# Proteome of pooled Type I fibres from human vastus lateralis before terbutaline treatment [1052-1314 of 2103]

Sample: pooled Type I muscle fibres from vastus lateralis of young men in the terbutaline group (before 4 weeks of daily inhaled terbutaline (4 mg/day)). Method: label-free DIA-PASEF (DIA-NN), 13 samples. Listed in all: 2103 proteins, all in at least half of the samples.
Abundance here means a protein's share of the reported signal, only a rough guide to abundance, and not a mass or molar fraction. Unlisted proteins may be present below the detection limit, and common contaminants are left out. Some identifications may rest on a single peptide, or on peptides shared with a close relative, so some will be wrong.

Rank	Gene name	Name	Amount (ppm)
1052	ELOB	Elongin-B	59
1053	TXNRD1	Thioredoxin reductase 1, cytoplasmic	59
1054	DTNA	Dystrobrevin alpha	59
1055	CHMP2A	Charged multivesicular body protein 2a	59
1056	NHLRC2	NHL repeat-containing protein 2	59
1057	STOM	Stomatin	59
1058	PPP2CA	Serine/threonine-protein phosphatase 2A catalytic subunit alpha isoform	59
1059	LPP	Lipoma-preferred partner	59
1060	XPO1	Exportin-1	59
1061	XRCC6	X-ray repair cross-complementing protein 6	59
1062	AIMP1	Aminoacyl tRNA synthase complex-interacting multifunctional protein 1	59
1063	NDUFC1	NADH dehydrogenase [ubiquinone] 1 subunit C1, mitochondrial	59
1064	LGALS3	Galectin-3	58
1065	PGRMC1	Membrane-associated progesterone receptor component 1	58
1066	CMYA5	Cardiomyopathy-associated protein 5	58
1067	NIT1	Deaminated glutathione amidase	58
1068	KLHL31	Kelch-like protein 31	58
1069	ABHD10	Palmitoyl-protein thioesterase ABHD10, mitochondrial	58
1070	GNA11	Guanine nucleotide-binding protein subunit alpha-11	58
1071	PPP3CB	Serine/threonine-protein phosphatase 2B catalytic subunit beta isoform	58
1072	DUSP28	Dual specificity phosphatase 28	58
1073	PPP1R1A	Protein phosphatase 1 regulatory subunit 1A	57
1074	IQGAP1	Ras GTPase-activating-like protein IQGAP1	57
1075	HSD17B12	Very-long-chain 3-oxoacyl-CoA reductase	57
1076	CDNF	Cerebral dopamine neurotrophic factor	57
1077	FSD2	Fibronectin type III and SPRY domain-containing protein 2	57
1078	CUTC	Copper homeostasis protein cutC homolog	57
1079	ITIH2	Inter-alpha-trypsin inhibitor heavy chain H2	57
1080	RAP1A	Ras-related protein Rap-1A	57
1081	NUDCD2	NudC domain-containing protein 2	57
1082	COPS8	COP9 signalosome complex subunit 8	56
1083	GPD2	Glycerol-3-phosphate dehydrogenase, mitochondrial	56
1084	GSTK1	Glutathione S-transferase kappa 1	56
1085	CAPRIN1	Caprin-1	56
1086	RPS20	Small ribosomal subunit protein uS10	56
1087	UGGT1	UDP-glucose:glycoprotein glucosyltransferase 1	56
1088	UBXN1	UBX domain-containing protein 1	56
1089	APOC1	Apolipoprotein C-I	56
1090	RPS14	Small ribosomal subunit protein uS11	56
1091	RPS16	Small ribosomal subunit protein uS9	55
1092	SRSF3	Serine/arginine-rich splicing factor 3	55
1093	PTPN11	Tyrosine-protein phosphatase non-receptor type 11	55
1094	JPH2	Junctophilin-2	55
1095	LAMTOR5	Ragulator complex protein LAMTOR5	55
1096	PDAP1	28 kDa heat- and acid-stable phosphoprotein	55
1097	TWF2	Twinfilin-2	55
1098	MRPL17	Large ribosomal subunit protein bL17m	55
1099	MRPL39	Large ribosomal subunit protein mL39	55
1100	PITRM1	Presequence protease, mitochondrial	55
1101	CARM1	Histone-arginine methyltransferase CARM1	55
1102	CTNNB1	Catenin beta-1	55
1103	MICOS13	MICOS complex subunit MIC13	55
1104	NUDT9	ADP-ribose pyrophosphatase, mitochondrial	55
1105	USP5	Ubiquitin carboxyl-terminal hydrolase 5	54
1106	TMEM126A	Transmembrane protein 126A	54
1107	ME2	NAD-dependent malic enzyme, mitochondrial	54
1108	PSMD3	26S proteasome non-ATPase regulatory subunit 3	54
1109	VTN	Vitronectin	54
1110	ESYT1	Extended synaptotagmin-1	54
1111	HNRNPL	Heterogeneous nuclear ribonucleoprotein L	54
1112	UBE2H	Ubiquitin-conjugating enzyme E2 H	53
1113	BGN	Biglycan	53
1114	RPL27A	Large ribosomal subunit protein uL15	53
1115	HNRNPA1	Heterogeneous nuclear ribonucleoprotein A1	53
1116	MRRF	Ribosome-recycling factor, mitochondrial	53
1117	STX4	Syntaxin-4	53
1118	HSD17B4	Peroxisomal multifunctional enzyme type 2	53
1119	EIF3I	Eukaryotic translation initiation factor 3 subunit I	53
1120	EIF2B5	Translation initiation factor eIF2B subunit epsilon	53
1121	GSPT1	Eukaryotic peptide chain release factor GTP-binding subunit ERF3A	53
1122	FXR1	RNA-binding protein FXR1	53
1123	CCDC124	Coiled-coil domain-containing protein 124	53
1124	MRPL19	Large ribosomal subunit protein bL19m	53
1125	SERPINF1	Pigment epithelium-derived factor	53
1126	ECPAS	Proteasome adapter and scaffold protein ECM29	52
1127	PFKFB1	6-phosphofructo-2-kinase/fructose-2,6-bisphosphatase 1	52
1128	CLPB	Mitochondrial disaggregase	52
1129	EIF3F	Eukaryotic translation initiation factor 3 subunit F	52
1130	NEK9	Serine/threonine-protein kinase Nek9	52
1131	CCT7	T-complex protein 1 subunit eta	52
1132	ATAD3A	ATPase family AAA domain-containing protein 3A	52
1133	NTMT1	N-terminal Xaa-Pro-Lys N-methyltransferase 1	52
1134	EIF3A	Eukaryotic translation initiation factor 3 subunit A	52
1135	NES	Nestin	52
1136	RPS10	Small ribosomal subunit protein eS10	52
1137	SPG7	Mitochondrial inner membrane m-AAA protease component paraplegin	52
1138	PSMB6	Proteasome subunit beta type-6	51
1139	HNRNPAB	Heterogeneous nuclear ribonucleoprotein A/B	51
1140	EIF3H	Eukaryotic translation initiation factor 3 subunit H	51
1141	HMOX2	Heme oxygenase 2	51
1142	JSRP1	Junctional sarcoplasmic reticulum protein 1	51
1143	ISOC2	Isochorismatase domain-containing protein 2	50
1144	HLA-DRB1	HLA class II histocompatibility antigen, DRB1 beta chain	50
1145	ITGB1BP2	Integrin beta-1-binding protein 2	50
1146	IGHM	Immunoglobulin heavy constant mu	50
1147	FN1	Fibronectin	50
1148	G3BP1	Ras GTPase-activating protein-binding protein 1	50
1149	RCN1	Reticulocalbin-1	50
1150	H3-3A	Histone H3.3	50
1151	HDHD5	Haloacid dehalogenase-like hydrolase domain-containing 5	50
1152	STIM1	Stromal interaction molecule 1	50
1153	PRDX4	Peroxiredoxin-4	50
1154	CPA3	Mast cell carboxypeptidase A	50
1155	C11orf68	UPF0696 protein C11orf68	50
1156	ADPRS	ADP-ribosylhydrolase ARH3	49
1157	RANBP1	Ran-specific GTPase-activating protein	49
1158	PANK4	4'-phosphopantetheine phosphatase	49
1159	HNRNPR	Heterogeneous nuclear ribonucleoprotein R	49
1160	SHMT2	Serine hydroxymethyltransferase, mitochondrial	49
1161	BOLA2	BolA-like protein 2	49
1162	CLTC	Clathrin heavy chain 1	49
1163	CRKL	Crk-like protein	49
1164	PRPS1	Ribose-phosphate pyrophosphokinase 1	49
1165	MAPK14	Mitogen-activated protein kinase 14	49
1166	COA3	Cytochrome c oxidase assembly factor 3 homolog, mitochondrial	49
1167	TOLLIP	Toll-interacting protein	49
1168	GLRX3	Glutaredoxin-3	49
1169	GALM	Galactose mutarotase	48
1170	PRR33	Proline-rich protein 33	48
1171	MRPS22	Small ribosomal subunit protein mS22	48
1172	SORBS1	Sorbin and SH3 domain-containing protein 1	48
1173	CP	Ceruloplasmin	48
1174	MAPK1	Mitogen-activated protein kinase 1	48
1175	GORASP2	Golgi reassembly-stacking protein 2	48
1176	RAB2A	Ras-related protein Rab-2A	48
1177	RARS1	Arginine--tRNA ligase, cytoplasmic	48
1178	RUVBL2	RuvB-like 2	48
1179	NSF	Vesicle-fusing ATPase	48
1180	AARS1	Alanine--tRNA ligase, cytoplasmic	48
1181	GRSF1	G-rich sequence factor 1	48
1182	BCO2	Carotenoid-cleaving dioxygenase, mitochondrial	48
1183	PAFAH1B3	Platelet-activating factor acetylhydrolase IB subunit alpha1	47
1184	RPL7A	Large ribosomal subunit protein eL8	47
1185	PDK2	[Pyruvate dehydrogenase (acetyl-transferring)] kinase isozyme 2, mitochondrial	47
1186	XPNPEP1	Xaa-Pro aminopeptidase 1	47
1187	FBN1	Fibrillin-1	47
1188	MYBPC2	Myosin-binding protein C, fast-type	47
1189	MAP2K4	Dual specificity mitogen-activated protein kinase kinase 4	47
1190	MCU	Calcium uniporter protein, mitochondrial	47
1191	MTPN	Myotrophin	47
1192	GNPDA1	Glucosamine-6-phosphate deaminase 1	47
1193	MCCC1	Methylcrotonoyl-CoA carboxylase subunit alpha, mitochondrial	46
1194	DCTN1	Dynactin subunit 1	46
1195	BDH1	D-beta-hydroxybutyrate dehydrogenase, mitochondrial	46
1196	ELAVL1	ELAV-like protein 1	46
1197	SEC31A	Protein transport protein Sec31A	46
1198	BCKDHB	2-oxoisovalerate dehydrogenase subunit beta, mitochondrial	46
1199	TACC2	Transforming acidic coiled-coil-containing protein 2	46
1200	LMOD2	Leiomodin-2	46
1201	RPS27	Small ribosomal subunit protein eS27	46
1202	PSMB3	Proteasome subunit beta type-3	45
1203	CLTB	Clathrin light chain B	45
1204	EIF5	Eukaryotic translation initiation factor 5	45
1205	ECM1	Extracellular matrix protein 1	45
1206	GDI1	Rab GDP dissociation inhibitor alpha	45
1207	LIMCH1	LIM and calponin homology domains-containing protein 1	45
1208	GARS1	Glycine--tRNA ligase	45
1209	TMEM11	Transmembrane protein 11, mitochondrial	45
1210	COA1	Cytochrome c oxidase assembly factor 1 homolog	45
1211	NLRX1	NLR family member X1	45
1212	PROB1	Proline-rich basic protein 1	45
1213	BNIP1	Vesicle transport protein SEC20	45
1214	PGK2	Phosphoglycerate kinase 2	45
1215	ADIPOQ	Adiponectin	45
1216	COL4A1	Collagen alpha-1(IV) chain	45
1217	SBDS	Ribosome maturation protein SBDS	45
1218	ATP6V1A	V-type proton ATPase catalytic subunit A	45
1219	CAND1	Cullin-associated NEDD8-dissociated protein 1	45
1220	RPS6	Small ribosomal subunit protein eS6	45
1221	CSDE1	Cold shock domain-containing protein E1	45
1222	APCS	Serum amyloid P-component	45
1223	CSE1L	Exportin-2	45
1224	SEC23A	Protein transport protein Sec23A	45
1225	NHERF2	Na(+)/H(+) exchange regulatory cofactor NHE-RF2	44
1226	CFB	Complement factor B	44
1227	DSTN	Destrin	44
1228	NDUFA11	NADH dehydrogenase [ubiquinone] 1 alpha subcomplex subunit 11	44
1229	DCUN1D1	DCN1-like protein 1	44
1230	JPT2	Jupiter microtubule associated homolog 2	44
1231	LNPK	Endoplasmic reticulum junction formation protein lunapark	44
1232	PPIL1	Peptidyl-prolyl cis-trans isomerase-like 1	44
1233	POR	NADPH--cytochrome P450 reductase	44
1234	USO1	General vesicular transport factor p115	44
1235	UBAC1	Ubiquitin-associated domain-containing protein 1	44
1236	NDUFAF6	NADH dehydrogenase (ubiquinone) complex I, assembly factor 6	44
1237	SPTA1	Spectrin alpha chain, erythrocytic 1	44
1238	ACSS2	Acetyl-coenzyme A synthetase, cytoplasmic	44
1239	EIF3M	Eukaryotic translation initiation factor 3 subunit M	44
1240	SCRN3	Secernin-3	44
1241	ZYX	Zyxin	44
1242	CTTN	Src substrate cortactin	43
1243	MRPL13	Large ribosomal subunit protein uL13m	43
1244	PPP1R2	Protein phosphatase inhibitor 2	43
1245	NAXD	ATP-dependent (S)-NAD(P)H-hydrate dehydratase	43
1246	RPL6	Large ribosomal subunit protein eL6	43
1247	CLIC5	Chloride intracellular channel protein 5	43
1248	BAG2	BAG family molecular chaperone regulator 2	43
1249	ARHGDIB	Rho GDP-dissociation inhibitor 2	43
1250	S100A16	Protein S100-A16	43
1251	UBE2D4	Ubiquitin-conjugating enzyme E2 D4	43
1252	GLRX5	Glutaredoxin-related protein 5, mitochondrial	43
1253	GSR	Glutathione reductase, mitochondrial	43
1254	EPB41	Protein 4.1	43
1255	SESN1	Sestrin-1	43
1256	NADK2	NAD kinase 2, mitochondrial	42
1257	ADI1	Acireductone dioxygenase	42
1258	HPRT1	Hypoxanthine-guanine phosphoribosyltransferase	42
1259	TPP2	Tripeptidyl-peptidase 2	42
1260	TUBB2B	Tubulin beta-2B chain	42
1261	SETD7	Histone-lysine N-methyltransferase SETD7	42
1262	KPNA1	Importin subunit alpha-5	42
1263	HNRNPC	Heterogeneous nuclear ribonucleoproteins C1/C2	42
1264	PODXL	Podocalyxin	42
1265	SLC16A1	Monocarboxylate transporter 1	42
1266	IDE	Insulin-degrading enzyme	42
1267	SLC2A1	Solute carrier family 2, facilitated glucose transporter member 1	42
1268	HLA-A	HLA class I histocompatibility antigen, A alpha chain	42
1269	NAPRT	Nicotinate phosphoribosyltransferase	42
1270	ACSS1	Acetyl-coenzyme A synthetase 2-like, mitochondrial	42
1271	EIF4B	Eukaryotic translation initiation factor 4B	42
1272	CMA1	Chymase	42
1273	PRKG1	cGMP-dependent protein kinase 1	42
1274	STXBP3	Syntaxin-binding protein 3	42
1275	HRG	Histidine-rich glycoprotein	41
1276	AKT1S1	Proline-rich AKT1 substrate 1	41
1277	CD93	Complement component C1q receptor	41
1278	PCNA	Proliferating cell nuclear antigen	41
1279	NAE1	NEDD8-activating enzyme E1 regulatory subunit	41
1280	MT-ND2	NADH-ubiquinone oxidoreductase chain 2	41
1281	MYO1C	Unconventional myosin-Ic	41
1282	IGKV1-27	Immunoglobulin kappa variable 1-27	41
1283	SSR4	Translocon-associated protein subunit delta	41
1284	EIF2S2	Eukaryotic translation initiation factor 2 subunit 2	41
1285	SH3GLB1	Endophilin-B1	41
1286	EIF2B3	Translation initiation factor eIF2B subunit gamma	41
1287	EML2	Echinoderm microtubule-associated protein-like 2	41
1288	UBE4A	Ubiquitin conjugation factor E4 A	40
1289	SQSTM1	Sequestosome-1	40
1290	GANAB	Neutral alpha-glucosidase AB	40
1291	NDUFAF2	NADH dehydrogenase [ubiquinone] 1 alpha subcomplex assembly factor 2	40
1292	USP47	Ubiquitin carboxyl-terminal hydrolase 47	40
1293	PRPSAP2	Phosphoribosyl pyrophosphate synthase-associated protein 2	40
1294	PNP	Purine nucleoside phosphorylase	40
1295	XIRP2	Xin actin-binding repeat-containing protein 2	40
1296	RSU1	Ras suppressor protein 1	40
1297	EPHX2	Bifunctional epoxide hydrolase 2	40
1298	RPL17	Large ribosomal subunit protein uL22	40
1299	TGM2	Protein-glutamine gamma-glutamyltransferase 2	40
1300	IBA57	Iron-sulfur cluster assembly factor IBA57, mitochondrial	40
1301	RPL23A	Large ribosomal subunit protein uL23	40
1302	KCTD12	BTB/POZ domain-containing protein KCTD12	40
1303	EIF2A	Eukaryotic translation initiation factor 2A	40
1304	ANP32E	Acidic leucine-rich nuclear phosphoprotein 32 family member E	40
1305	ERI3	ERI1 exoribonuclease 3	39
1306	DDX19B	ATP-dependent RNA helicase DDX19B	39
1307	DRG1	Developmentally-regulated GTP-binding protein 1	39
1308	RAB6A	Ras-related protein Rab-6A	39
1309	PPM1A	Protein phosphatase 1A	39
1310	SND1	Staphylococcal nuclease domain-containing protein 1	39
1311	TACO1	Translational activator of cytochrome c oxidase 1	39
1312	CCS	Copper chaperone for superoxide dismutase	39
1313	POTEE	POTE ankyrin domain family member E	39
1314	ACSF2	Medium-chain acyl-CoA ligase ACSF2, mitochondrial	39